**Ubiquitin-conjugating enzyme E2 S (Ube2s) in Rattus norvegicus**

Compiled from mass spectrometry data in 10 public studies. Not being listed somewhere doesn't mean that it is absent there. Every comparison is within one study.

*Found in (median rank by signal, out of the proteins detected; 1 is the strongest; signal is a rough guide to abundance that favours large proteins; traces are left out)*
heart primordium — no. 2400 of 7200 (1 study)
testis — no. 2500 of 5600 (1 study)
INS-1 832/13 cells — no. 2000 of 3200 (1 study)
thymus — no. 2300 of 3800 (1 study)
astrocytes — no. 2400 of 3700 (1 study)
INS-1 cells — no. 2900 of 5000 (1 study)
primitive heart tube — no. 3600 of 7100 (1 study)
cultured neuronal cells — no. 3400 of 6300 (1 study)
spinal cord — no. 4400 of 7100 (1 study)
INS-1E cells — no. 5300 of 10000 (1 study)

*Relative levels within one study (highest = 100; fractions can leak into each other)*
fractions of INS-1E cells: cytoplasm 100, whole 31, membranes 11, nucleus 7

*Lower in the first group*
rat INS-1E insulinoma cells; thapsigargin 200 nM (4 h) vs untreated: 2.7x (n=2)
rat INS-1E insulinoma cells; thapsigargin 200 nM (16 h) vs untreated: 3.3x (n=2)
rat INS-1E insulinoma cells; thapsigargin 200 nM (24 h) vs untreated: 3x (n=2)

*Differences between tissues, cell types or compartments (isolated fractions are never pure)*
Rattus norvegicus INS-1E cells; cytoplasm vs total lysate: 2x higher (n=3)
Rattus norvegicus INS-1E cells; membrane fraction vs total lysate: 3.4x lower (n=3)